## Eukaryotic translation initiation factor 3 subunit F (1A9.200) in Neurospora crassa

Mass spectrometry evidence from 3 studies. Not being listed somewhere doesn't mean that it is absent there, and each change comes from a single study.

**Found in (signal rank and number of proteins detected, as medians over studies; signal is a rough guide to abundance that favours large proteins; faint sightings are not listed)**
  cultured cells	no. 450 of 3200 (2 studies, 390 to 520)
  conidia	no. 620 of 3600 (1 study)
  mycelium	no. 850 of 3600 (1 study)